== MAD1L1 – Uncharacterized protein in Gallus gallus ==

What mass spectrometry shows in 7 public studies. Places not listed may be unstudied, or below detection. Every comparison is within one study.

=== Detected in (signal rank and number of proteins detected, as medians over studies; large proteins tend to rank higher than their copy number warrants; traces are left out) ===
DT40 cells — rank 1400 of 5100 (2 studies)
chondrogenic micromass culture — rank 2000 of 5900 (1 study)
bursa of Fabricius (Gallus gallus with Reticuloendotheliosis virus) — rank 2000 of 5600 (1 study)
embryonic fibroblasts — rank 1600 of 2300 (1 study)
midbrain — rank 2600 of 5800 (1 study)

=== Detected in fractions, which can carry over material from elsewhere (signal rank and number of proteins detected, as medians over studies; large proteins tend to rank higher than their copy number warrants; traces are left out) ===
DT40 cells, chromatin — rank 690 of 4200 (1 study)

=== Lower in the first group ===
day 15 vs day 1 of chondrogenic culture, in chondrogenic micromass cultures from chicken embryonic limb bud chondroprogenitor cells: 1.8x (n=3)
day 6 vs day 1 of chondrogenic culture, in chondrogenic micromass cultures from chicken embryonic limb bud chondroprogenitor cells: 2.2x (n=3)

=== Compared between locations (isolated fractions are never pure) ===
migrasomes (collagen) vs cell body, in Gallus gallus embryo cells: 2.3x lower (n=3)
migrasomes (trypsin) vs cell body, in Gallus gallus embryo cells: 2.1x lower (n=2)